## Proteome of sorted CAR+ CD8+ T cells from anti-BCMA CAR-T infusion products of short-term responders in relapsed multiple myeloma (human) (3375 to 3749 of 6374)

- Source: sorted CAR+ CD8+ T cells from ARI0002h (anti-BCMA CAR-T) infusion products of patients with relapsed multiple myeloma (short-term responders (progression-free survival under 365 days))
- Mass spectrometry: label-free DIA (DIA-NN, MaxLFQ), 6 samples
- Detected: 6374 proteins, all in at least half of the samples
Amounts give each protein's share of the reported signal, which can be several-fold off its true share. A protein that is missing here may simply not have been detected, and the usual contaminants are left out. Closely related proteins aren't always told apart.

| symbol | name | share (ppm) |
| --- | --- | --- |
| WDR77 | Methylosome protein WDR77 | 38 |
| TOR3A | Torsin-3A | 38 |
| PFDN4 | Prefoldin subunit 4 | 38 |
| EPS15L1 | Epidermal growth factor receptor substrate 15-like 1 | 38 |
| ORC2 | Origin recognition complex subunit 2 | 38 |
| HARS2 | Histidine--tRNA ligase, mitochondrial | 38 |
| GPX1 | Glutathione peroxidase 1 | 38 |
| NDUFA7 | NADH dehydrogenase [ubiquinone] 1 alpha subcomplex subunit 7 | 38 |
| EPN1 | Epsin-1 | 38 |
| MTPAP | Poly(A) RNA polymerase, mitochondrial | 38 |
| PLXNB2 | Plexin-B2 | 38 |
| CCNA2 | Cyclin-A2 | 38 |
| SMARCD1 | SWI/SNF-related matrix-associated actin-dependent regulator of chromatin subfamily D member 1 | 38 |
| ISY1 | Pre-mRNA-splicing factor ISY1 homolog | 38 |
| RNF181 | E3 ubiquitin-protein ligase RNF181 | 38 |
| TEP1 | Telomerase protein component 1 | 38 |
| CPSF4 | Cleavage and polyadenylation specificity factor subunit 4 | 38 |
| GNA15 | Guanine nucleotide-binding protein subunit alpha-15 | 38 |
| CEBPB | CCAAT/enhancer-binding protein beta | 38 |
| ARL2 | ADP-ribosylation factor-like protein 2 | 38 |
| LEF1 | Lymphoid enhancer-binding factor 1 | 38 |
| SLC33A1 | Acetyl-coenzyme A transporter 1 | 38 |
| TLE3 | Transducin-like enhancer protein 3 | 38 |
| UBIAD1 | UbiA prenyltransferase domain-containing protein 1 | 37 |
| COPS2 | COP9 signalosome complex subunit 2 | 37 |
| FAM91A1 | Protein FAM91A1 | 37 |
| RPIA | Ribose-5-phosphate isomerase | 37 |
| NUBP2 | Cytosolic Fe-S cluster assembly factor NUBP2 | 37 |
| BABAM1 | BRISC and BRCA1-A complex member 1 | 37 |
| TMBIM6 | Bax inhibitor 1 | 37 |
| TUBB2B | Tubulin beta-2B chain | 37 |
| RAB22A | Ras-related protein Rab-22A | 37 |
| ABI1 | Abl interactor 1 | 37 |
| RIGI | Antiviral innate immune response receptor RIG-I | 37 |
| SLC25A19 | Mitochondrial thiamine pyrophosphate carrier | 37 |
| PEX16 | Peroxisomal membrane protein PEX16 | 37 |
| WRNIP1 | ATPase WRNIP1 | 37 |
| LEO1 | RNA polymerase-associated protein LEO1 | 37 |
| PDXK | Pyridoxal kinase | 37 |
| VMP1 | Vacuole membrane protein 1 | 37 |
| ADAM19 | Disintegrin and metalloproteinase domain-containing protein 19 | 37 |
| UAP1L1 | UDP-N-acetylhexosamine pyrophosphorylase-like protein 1 | 37 |
| DNAJC10 | DnaJ homolog subfamily C member 10 | 37 |
| LDAH | Lipid droplet-associated hydrolase | 37 |
| ARMC1 | Armadillo repeat-containing protein 1 | 37 |
| ZFYVE19 | Abscission/NoCut checkpoint regulator | 37 |
| SPEN | Msx2-interacting protein | 37 |
| POLR2G | DNA-directed RNA polymerase II subunit RPB7 | 37 |
| MOB2 | MOB kinase activator 2 | 37 |
| PDGFRB | Platelet-derived growth factor receptor beta | 37 |
| DHODH | Dihydroorotate dehydrogenase (quinone), mitochondrial | 37 |
| RUSF1 | RUS family member 1 | 37 |
| TOMM20 | Mitochondrial import receptor subunit TOM20 homolog | 37 |
| NIPSNAP3A | Protein NipSnap homolog 3A | 37 |
| NME3 | Nucleoside diphosphate kinase 3 | 37 |
| ARID4A | AT-rich interactive domain-containing protein 4A | 37 |
| PITPNM1 | Membrane-associated phosphatidylinositol transfer protein 1 | 37 |
| SERPINH1 | Serpin H1 | 37 |
| ITGA2 | Integrin alpha-2 | 37 |
| ITK | Tyrosine-protein kinase ITK/TSK | 37 |
| GINS3 | DNA replication complex GINS protein PSF3 | 37 |
| CLDND1 | Claudin domain-containing protein 1 | 37 |
| MYCBP2 | E3 ubiquitin-protein ligase MYCBP2 | 37 |
| HPF1 | Histone PARylation factor 1 | 37 |
| MEMO1 | Protein MEMO1 | 37 |
| CANT1 | Soluble calcium-activated nucleotidase 1 | 37 |
| SP3 | Transcription factor Sp3 | 37 |
| EMB | Embigin | 37 |
| GLMN | Glomulin | 37 |
| ARMCX3 | Armadillo repeat-containing X-linked protein 3 | 37 |
| DLGAP5 | Disks large-associated protein 5 | 37 |
| GALK2 | N-acetylgalactosamine kinase | 37 |
| SCAF8 | SR-related and CTD-associated factor 8 | 37 |
| PDPR | Pyruvate dehydrogenase phosphatase regulatory subunit, mitochondrial | 37 |
| GTF3C3 | General transcription factor 3C polypeptide 3 | 37 |
| RPP30 | Ribonuclease P protein subunit p30 | 36 |
| POLE4 | DNA polymerase epsilon subunit 4 | 36 |
| ATP6AP2 | Renin receptor | 36 |
| EML3 | Echinoderm microtubule-associated protein-like 3 | 36 |
| CIZ1 | Cip1-interacting zinc finger protein | 36 |
| HOPX | Homeodomain-only protein | 36 |
| SENP3 | Sentrin-specific protease 3 | 36 |
| ACTR5 | Actin-related protein 5 | 36 |
| ANKLE2 | Ankyrin repeat and LEM domain-containing protein 2 | 36 |
| RAPGEF1 | Rap guanine nucleotide exchange factor 1 | 36 |
| PPM1A | Protein phosphatase 1A | 36 |
| SKAP2 | Src kinase-associated phosphoprotein 2 | 36 |
| GNPDA1 | Glucosamine-6-phosphate deaminase 1 | 36 |
| EIF2AK3 | Eukaryotic translation initiation factor 2-alpha kinase 3 | 36 |
| BTF3L4 | Transcription factor BTF3 homolog 4 | 36 |
| TOMM34 | Mitochondrial import receptor subunit TOM34 | 36 |
| HMMR | Hyaluronan mediated motility receptor | 36 |
| ZWINT | Outer kinetochore KNL1 complex subunit ZWINT | 36 |
| DCAF8 | DDB1- and CUL4-associated factor 8 | 36 |
| GABARAPL2 | Gamma-aminobutyric acid receptor-associated protein-like 2 | 36 |
| ZC3H7A | Zinc finger CCCH domain-containing protein 7A | 36 |
| INTS4 | Integrator complex subunit 4 | 36 |
| MZT2B | Mitotic-spindle organizing protein 2B | 36 |
| BCL3 | B-cell lymphoma 3 protein | 36 |
| RFX5 | DNA-binding protein RFX5 | 36 |
| OS9 | Protein OS-9 | 36 |
| SIRPG | Signal-regulatory protein gamma | 36 |
| CEP55 | Centrosomal protein of 55 kDa | 36 |
| TRIP10 | Cdc42-interacting protein 4 | 36 |
| OTUD6B | Deubiquitinase OTUD6B | 36 |
| PSME3IP1 | PSME3-interacting protein | 36 |
| LAMTOR3 | Ragulator complex protein LAMTOR3 | 36 |
| MED23 | Mediator of RNA polymerase II transcription subunit 23 | 36 |
| COX15 | Heme A synthase COX15 | 36 |
| UBE4A | Ubiquitin conjugation factor E4 A | 36 |
| SCAF11 | Protein SCAF11 | 36 |
| MACROH2A2 | Core histone macro-H2A.2 | 36 |
| BRD1 | Bromodomain-containing protein 1 | 36 |
| SRGAP2 | SLIT-ROBO Rho GTPase-activating protein 2 | 36 |
| UBXN7 | UBX domain-containing protein 7 | 36 |
| ESF1 | ESF1 homolog | 36 |
| RAD9A | Cell cycle checkpoint control protein RAD9A | 36 |
| LUC7L | Putative RNA-binding protein Luc7-like 1 | 36 |
| OSBPL11 | Oxysterol-binding protein-related protein 11 | 36 |
| MRPL34 | Large ribosomal subunit protein bL34m | 36 |
| PIK3CG | Phosphatidylinositol 4,5-bisphosphate 3-kinase catalytic subunit gamma isoform | 36 |
| NVL | Nuclear valosin-containing protein-like | 36 |
| DENND4A | C-myc promoter-binding protein | 36 |
| NCOR1 | Nuclear receptor corepressor 1 | 36 |
| NUDT4 | Diphosphoinositol polyphosphate phosphohydrolase 2 | 36 |
| PALS2 | Protein PALS2 | 35 |
| NXT1 | NTF2-related export protein 1 | 35 |
| BTAF1 | TATA-binding protein-associated factor 172 | 35 |
| ACTR10 | Actin-related protein 10 | 35 |
| DGUOK | Deoxyguanosine kinase, mitochondrial | 35 |
| GOLGA7 | Golgin subfamily A member 7 | 35 |
| CDIPT | CDP-diacylglycerol--inositol 3-phosphatidyltransferase | 35 |
| TRIM56 | E3 ubiquitin-protein ligase TRIM56 | 35 |
| CENPU | Centromere protein U | 35 |
| TBX21 | T-box transcription factor TBX21 | 35 |
| MAN1A2 | Mannosyl-oligosaccharide 1,2-alpha-mannosidase IB | 35 |
| TRAPPC6B | Trafficking protein particle complex subunit 6B | 35 |
| CIAPIN1 | Anamorsin | 35 |
| GNPAT | Dihydroxyacetone phosphate acyltransferase | 35 |
| SNUPN | Snurportin-1 | 35 |
| SCRIB | Protein scribble homolog | 35 |
| METAP2 | Methionine aminopeptidase 2 | 35 |
| F8A1 | 40-kDa huntingtin-associated protein | 35 |
| CLP1 | Polyribonucleotide 5'-hydroxyl-kinase Clp1 | 35 |
| SSU72 | RNA polymerase II subunit A C-terminal domain phosphatase SSU72 | 35 |
| MTF2 | Metal-response element-binding transcription factor 2 | 35 |
| POLR1F | DNA-directed RNA polymerase I subunit RPA43 | 35 |
| PLEK | Pleckstrin | 35 |
| NBAS | NBAS subunit of NRZ tethering complex | 35 |
| REEP3 | Receptor expression-enhancing protein 3 | 35 |
| PPAN | Suppressor of SWI4 1 homolog | 35 |
| CCND3 | G1/S-specific cyclin-D3 | 35 |
| RFX1 | MHC class II regulatory factor RFX1 | 35 |
| INTS5 | Integrator complex subunit 5 | 35 |
| BIRC6 | Dual E2 ubiquitin-conjugating enzyme/E3 ubiquitin-protein ligase BIRC6 | 35 |
| MRPL14 | Large ribosomal subunit protein uL14m | 35 |
| CENPI | Centromere protein I | 35 |
| TBC1D9B | TBC1 domain family member 9B | 35 |
| SAMD9 | Sterile alpha motif domain-containing protein 9 | 35 |
| MRPL58 | Large ribosomal subunit protein mL62 | 35 |
| KAT7 | Histone acetyltransferase KAT7 | 35 |
| CCR7 | C-C chemokine receptor type 7 | 35 |
| MRPL32 | Large ribosomal subunit protein bL32m | 35 |
| AATF | Protein AATF | 35 |
| MRPL27 | Large ribosomal subunit protein bL27m | 35 |
| PARP10 | Protein mono-ADP-ribosyltransferase PARP10 | 35 |
| QPCTL | Glutaminyl-peptide cyclotransferase-like protein | 35 |
| AAMP | Angio-associated migratory cell protein | 35 |
| TTC38 | Tetratricopeptide repeat protein 38 | 35 |
| CRAT | Carnitine O-acetyltransferase | 35 |
| BPGM | Bisphosphoglycerate mutase | 35 |
| DHX38 | Pre-mRNA-splicing factor ATP-dependent RNA helicase PRP16 | 35 |
| MEPCE | 7SK snRNA methylphosphate capping enzyme | 35 |
| ARFGEF1 | Brefeldin A-inhibited guanine nucleotide-exchange protein 1 | 35 |
| FMC1 | Protein FMC1 homolog | 35 |
| ANO6 | Anoctamin-6 | 35 |
| HAGH | Hydroxyacylglutathione hydrolase, mitochondrial | 35 |
| GCA | Grancalcin | 35 |
| PRRC2A | Protein PRRC2A | 35 |
| SNF8 | Vacuolar-sorting protein SNF8 | 35 |
| ADI1 | Acireductone dioxygenase | 35 |
| SKIC2 | Superkiller complex protein 2 | 35 |
| MTHFS | 5-formyltetrahydrofolate cyclo-ligase | 35 |
| CYTH4 | Cytohesin-4 | 35 |
| GIMAP6 | GTPase IMAP family member 6 | 35 |
| NAPG | Gamma-soluble NSF attachment protein | 35 |
| PARN | Poly(A)-specific ribonuclease PARN | 35 |
| MRPS9 | Small ribosomal subunit protein uS9m | 35 |
| SASS6 | Spindle assembly abnormal protein 6 homolog | 35 |
| PC | Pyruvate carboxylase, mitochondrial | 35 |
| CHD8 | Chromodomain-helicase-DNA-binding protein 8 | 34 |
| NUP62 | Nuclear pore glycoprotein p62 | 34 |
| CDK5 | Cyclin-dependent kinase 5 | 34 |
| MRPL53 | Large ribosomal subunit protein mL53 | 34 |
| CLIP1 | CAP-Gly domain-containing linker protein 1 | 34 |
| MRPS12 | Small ribosomal subunit protein uS12m | 34 |
| CD38 | ADP-ribosyl cyclase/cyclic ADP-ribose hydrolase 1 | 34 |
| CPT2 | Carnitine O-palmitoyltransferase 2, mitochondrial | 34 |
| B3GAT3 | Galactosylgalactosylxylosylprotein 3-beta-glucuronosyltransferase 3 | 34 |
| SLC38A1 | Sodium-coupled neutral amino acid symporter 1 | 34 |
| REL | Proto-oncogene c-Rel | 34 |
| ANLN | Anillin | 34 |
| MRPS34 | Small ribosomal subunit protein mS34 | 34 |
| APOBR | Apolipoprotein B receptor | 34 |
| ATP13A3 | Polyamine-transporting ATPase 13A3 | 34 |
| TTC4 | Tetratricopeptide repeat protein 4 | 34 |
| LLGL1 | Lethal(2) giant larvae protein homolog 1 | 34 |
| ICMT | Protein-S-isoprenylcysteine O-methyltransferase | 34 |
| GTF2E2 | Transcription initiation factor IIE subunit beta | 34 |
| MTCH1 | Mitochondrial carrier homolog 1 | 34 |
| CHD2 | Chromodomain-helicase-DNA-binding protein 2 | 34 |
| GEMIN5 | Gem-associated protein 5 | 34 |
| KTI12 | Protein KTI12 homolog | 34 |
| PLSCR3 | Phospholipid scramblase 3 | 34 |
| RPS6KB2 | Ribosomal protein S6 kinase beta-2 | 34 |
| OARD1 | ADP-ribose glycohydrolase OARD1 | 34 |
| HDDC2 | 5'-deoxynucleotidase HDDC2 | 34 |
| LIME1 | Lck-interacting transmembrane adapter 1 | 34 |
| TCIRG1 | V-type proton ATPase 116 kDa subunit a 3 | 34 |
| GALT | Galactose-1-phosphate uridylyltransferase | 34 |
| RBM27 | RNA-binding protein 27 | 34 |
| WDFY1 | WD repeat and FYVE domain-containing protein 1 | 34 |
| CCDC137 | Coiled-coil domain-containing protein 137 | 34 |
| CNOT8 | CCR4-NOT transcription complex subunit 8 | 34 |
| HEXIM1 | Protein HEXIM1 | 34 |
| GPR171 | G-protein coupled receptor 171 | 34 |
| CLCN7 | H(+)/Cl(-) exchange transporter 7 | 34 |
| TRMT6 | tRNA (adenine(58)-N(1))-methyltransferase non-catalytic subunit TRM6 | 34 |
| PXMP4 | Peroxisomal membrane protein 4 | 34 |
| PCF11 | Pre-mRNA cleavage complex 2 protein Pcf11 | 34 |
| HGH1 | Protein HGH1 homolog | 34 |
| MTOR | Serine/threonine-protein kinase mTOR | 34 |
| RNF5 | E3 ubiquitin-protein ligase RNF5 | 34 |
| DUSP23 | Dual specificity protein phosphatase 23 | 34 |
| PARP12 | Protein mono-ADP-ribosyltransferase PARP12 | 34 |
| WDR44 | WD repeat-containing protein 44 | 34 |
| BUD23 | 18S rRNA (guanine-N(7))-methyltransferase | 34 |
| AGPAT1 | 1-acyl-sn-glycerol-3-phosphate acyltransferase alpha | 34 |
| PRNP | Major prion protein | 34 |
| SSH1 | Protein phosphatase Slingshot homolog 1 | 34 |
| HEATR5B | HEAT repeat-containing protein 5B | 34 |
| ARPP19 | cAMP-regulated phosphoprotein 19 | 34 |
| RAB37 | Ras-related protein Rab-37 | 34 |
| EIF2B2 | Translation initiation factor eIF2B subunit beta | 34 |
| MIDEAS | Mitotic deacetylase-associated SANT domain protein | 34 |
| DGKZ | Diacylglycerol kinase zeta | 34 |
| ADPRS | ADP-ribosylhydrolase ARH3 | 34 |
| WDR6 | tRNA (34-2'-O)-methyltransferase regulator WDR6 | 34 |
| BRD3 | Bromodomain-containing protein 3 | 34 |
| TIMMDC1 | Complex I assembly factor TIMMDC1, mitochondrial | 34 |
| WDR70 | WD repeat-containing protein 70 | 33 |
| GMNN | Geminin | 33 |
| GCLC | Glutamate--cysteine ligase catalytic subunit | 33 |
| MTFR2 | Mitochondrial fission regulator 2 | 33 |
| PPHLN1 | Periphilin-1 | 33 |
| WDR55 | WD repeat-containing protein 55 | 33 |
| CERT1 | Ceramide transfer protein | 33 |
| IL2RA | Interleukin-2 receptor subunit alpha | 33 |
| UXT | Protein UXT | 33 |
| DCUN1D5 | DCN1-like protein 5 | 33 |
| SMG9 | Nonsense-mediated mRNA decay factor SMG9 | 33 |
| BRMS1 | Breast cancer metastasis-suppressor 1 | 33 |
| ABCB10 | ATP-binding cassette sub-family B member 10, mitochondrial | 33 |
| UPF3B | Regulator of nonsense transcripts 3B | 33 |
| UPF2 | Regulator of nonsense transcripts 2 | 33 |
| COIL | Coilin | 33 |
| MED24 | Mediator of RNA polymerase II transcription subunit 24 | 33 |
| EXOC3 | Exocyst complex component 3 | 33 |
| CNNM3 | Metal transporter CNNM3 | 33 |
| PPIL2 | RING-type E3 ubiquitin-protein ligase PPIL2 | 33 |
| LMAN2L | VIP36-like protein | 33 |
| CD244 | Natural killer cell receptor 2B4 | 33 |
| ZNF22 | Zinc finger protein 22 | 33 |
| MTX2 | Metaxin-2 | 33 |
| FAM98A | Protein FAM98A | 33 |
| MAFG | Transcription factor MafG | 33 |
| CRTAP | Cartilage-associated protein | 33 |
| PPP2R5C | Serine/threonine-protein phosphatase 2A 56 kDa regulatory subunit gamma isoform | 33 |
| PIAS1 | E3 SUMO-protein ligase PIAS1 | 33 |
| SELENOS | Selenoprotein S | 33 |
| CHCHD1 | Small ribosomal subunit protein mS37 | 33 |
| P3H1 | Prolyl 3-hydroxylase 1 | 33 |
| TAF8 | Transcription initiation factor TFIID subunit 8 | 33 |
| FECH | Ferrochelatase, mitochondrial | 33 |
| TDP1 | Tyrosyl-DNA phosphodiesterase 1 | 33 |
| PPP3CC | Serine/threonine-protein phosphatase 2B catalytic subunit gamma isoform | 33 |
| METTL3 | N(6)-adenosine-methyltransferase catalytic subunit METTL3 | 33 |
| HAUS5 | HAUS augmin-like complex subunit 5 | 33 |
| ABHD11 | sn-1-specific diacylglycerol lipase ABHD11 | 33 |
| KIF18B | Kinesin-like protein KIF18B | 33 |
| USE1 | Vesicle transport protein USE1 | 33 |
| ARHGAP27 | Rho GTPase-activating protein 27 | 33 |
| SLC15A4 | Solute carrier family 15 member 4 | 33 |
| GORASP2 | Golgi reassembly-stacking protein 2 | 33 |
| CFDP1 | Craniofacial development protein 1 | 33 |
| USP48 | Ubiquitin carboxyl-terminal hydrolase 48 | 33 |
| ATAD3B | ATPase family AAA domain-containing protein 3B | 33 |
| FOCAD | Focadhesin | 33 |
| TAMM41 | Phosphatidate cytidylyltransferase, mitochondrial | 33 |
| NUDT16 | U8 snoRNA-decapping enzyme | 33 |
| UQCC1 | Ubiquinol-cytochrome c reductase complex assembly factor 1 | 33 |
| NFS1 | Cysteine desulfurase | 33 |
| CC2D1A | Coiled-coil and C2 domain-containing protein 1A | 33 |
| CISD1 | CDGSH iron-sulfur domain-containing protein 1 | 33 |
| PI4K2A | Phosphatidylinositol 4-kinase type 2-alpha | 33 |
| FAM32A | Protein FAM32A | 33 |
| TIMM21 | Mitochondrial import inner membrane translocase subunit Tim21 | 33 |
| POGLUT3 | Protein O-glucosyltransferase 3 | 33 |
| EMC10 | ER membrane protein complex subunit 10 | 33 |
| SPIN1 | Spindlin-1 | 33 |
| TACO1 | Translational activator of cytochrome c oxidase 1 | 33 |
| TIMM13 | Mitochondrial import inner membrane translocase subunit Tim13 | 33 |
| CEP250 | Centrosome-associated protein CEP250 | 33 |
| CCDC59 | Thyroid transcription factor 1-associated protein 26 | 33 |
| WASH6P | WAS protein family homolog 6 | 33 |
| ZNF384 | Zinc finger protein 384 | 32 |
| NDUFA11 | NADH dehydrogenase [ubiquinone] 1 alpha subcomplex subunit 11 | 32 |
| GTF2H2/GTF2H2C | General transcription factor IIH subunit 2 | 32 |
| NUDCD3 | NudC domain-containing protein 3 | 32 |
| ACSF2 | Medium-chain acyl-CoA ligase ACSF2, mitochondrial | 32 |
| SLC25A25 | Mitochondrial adenyl nucleotide antiporter SLC25A25 | 32 |
| PRRC2B | Protein PRRC2B | 32 |
| ASF1A | Histone chaperone ASF1A | 32 |
| TMEM9B | Transmembrane protein 9B | 32 |
| DCP1B | mRNA-decapping enzyme 1B | 32 |
| EIF2D | Eukaryotic translation initiation factor 2D | 32 |
| ABHD12 | Lysophosphatidylserine lipase ABHD12 | 32 |
| RRP7A | Ribosomal RNA-processing protein 7 homolog A | 32 |
| ARLN | Sarcoplasmic/endoplasmic reticulum calcium ATPase regulator ARLN | 32 |
| APOBEC3F | DNA dC->dU-editing enzyme APOBEC-3F | 32 |
| SLC39A11 | Zinc transporter ZIP11 | 32 |
| FASTKD5 | FAST kinase domain-containing protein 5, mitochondrial | 32 |
| HLA-DMA | HLA class II histocompatibility antigen, DM alpha chain | 32 |
| LYRM4 | LYR motif-containing protein 4 | 32 |
| H6PD | GDH/6PGL endoplasmic bifunctional protein | 32 |
| MOSPD2 | Motile sperm domain-containing protein 2 | 32 |
| ELMOD2 | ELMO domain-containing protein 2 | 32 |
| CARD19 | Caspase recruitment domain-containing protein 19 | 32 |
| ARID1B | AT-rich interactive domain-containing protein 1B | 32 |
| SLC25A13 | Electrogenic aspartate/glutamate antiporter SLC25A13, mitochondrial | 32 |
| SPATA13 | Spermatogenesis-associated protein 13 | 32 |
| CLK3 | Dual specificity protein kinase CLK3 | 32 |
| ZCRB1 | Zinc finger CCHC-type and RNA-binding motif-containing protein 1 | 32 |
| TOX4 | TOX high mobility group box family member 4 | 32 |
| AP3D1 | AP-3 complex subunit delta-1 | 32 |
| DGKE | Diacylglycerol kinase epsilon | 32 |
| WARS2 | Tryptophan--tRNA ligase, mitochondrial | 32 |
| MRPL40 | Large ribosomal subunit protein mL40 | 32 |
| NKAP | NF-kappa-B-activating protein | 32 |
| VARS2 | Valine--tRNA ligase, mitochondrial | 32 |
| SCPEP1 | Retinoid-inducible serine carboxypeptidase | 32 |
| THOC3 | THO complex subunit 3 | 32 |
| RASA1 | Ras GTPase-activating protein 1 | 32 |
| WWP2 | NEDD4-like E3 ubiquitin-protein ligase WWP2 | 32 |
| FANCD2 | Fanconi anemia group D2 protein | 32 |
| DDX51 | ATP-dependent RNA helicase DDX51 | 32 |
| UBE2R2 | Ubiquitin-conjugating enzyme E2 R2 | 32 |
| NBN | Nibrin | 32 |
| NT5DC2 | 5'-nucleotidase domain-containing protein 2 | 32 |
| TAF2 | Transcription initiation factor TFIID subunit 2 | 32 |
| SFSWAP | Splicing factor, suppressor of white-apricot homolog | 32 |
| MCTP2 | Multiple C2 and transmembrane domain-containing protein 2 | 32 |
| MYD88 | Myeloid differentiation primary response protein MyD88 | 32 |
| ASL | Argininosuccinate lyase | 32 |
| KIFBP | KIF-binding protein | 32 |
| CDK7 | Cyclin-dependent kinase 7 | 32 |
| BORCS6 | BLOC-1-related complex subunit 6 | 32 |
| ARID2 | AT-rich interactive domain-containing protein 2 | 32 |
| PXK | PX domain-containing protein kinase-like protein | 32 |
| IMPDH1 | Inosine-5'-monophosphate dehydrogenase 1 | 32 |
| AEBP2 | Zinc finger protein AEBP2 | 32 |
| GNAQ | Guanine nucleotide-binding protein G(q) subunit alpha | 32 |
| FBXO6 | F-box only protein 6 | 32 |
| GYS1 | Glycogen [starch] synthase, muscle | 32 |
| TMEM70 | Transmembrane protein 70, mitochondrial | 32 |